Title: RHTO_02974 (V-type H+-transporting ATPase subunit A) in Rhodotorula toruloides

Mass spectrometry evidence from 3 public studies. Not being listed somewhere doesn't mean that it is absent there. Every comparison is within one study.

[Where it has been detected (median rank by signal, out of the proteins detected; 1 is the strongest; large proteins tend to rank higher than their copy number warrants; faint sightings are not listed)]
• cultured cells	#340 of 2800 (3 studies, 300 to 640)

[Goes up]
• 120 h stationary phase vs 48 h exponential phase, in Rhodotorula toruloides cells grown on xylose in batch bioreactors: 1.8× (n=3)
• 168 h late stationary phase vs 48 h exponential phase, in Rhodotorula toruloides cells grown on xylose in batch bioreactors: 1.8× (n=3)